## PF1289 (molybdopterin biosynthesis protein MoeB), Pyrococcus furiosus

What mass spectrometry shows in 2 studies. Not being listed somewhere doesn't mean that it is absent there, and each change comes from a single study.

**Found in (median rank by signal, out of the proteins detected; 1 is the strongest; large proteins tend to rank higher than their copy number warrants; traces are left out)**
cultured cells [#300 of 780 (2 studies, 280 to 310)]

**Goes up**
severe heat shock (2 h) vs control [Pyrococcus furiosus DSM 3638 cells]: 1.6-fold (n=2)
severe heat shock (3 h) vs control [Pyrococcus furiosus DSM 3638 cells]: 1.5-fold (n=2)